At4g14930 (DL3505W) in Arabidopsis thaliana

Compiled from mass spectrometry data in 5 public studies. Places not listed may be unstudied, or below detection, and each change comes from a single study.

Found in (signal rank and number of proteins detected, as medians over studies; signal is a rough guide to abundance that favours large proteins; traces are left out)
- mature pollen [rank 1700 of 3700 (1 study)]
- seed [rank 2700 of 7800 (1 study)]
- whole plant [rank 3400 of 10000 (1 study)]
- seedling [rank 3700 of 6800 (1 study)]

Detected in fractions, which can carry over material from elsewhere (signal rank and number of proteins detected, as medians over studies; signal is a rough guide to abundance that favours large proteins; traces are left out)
- cell suspension culture, soluble fraction [rank 1100 of 6000 (1 study)]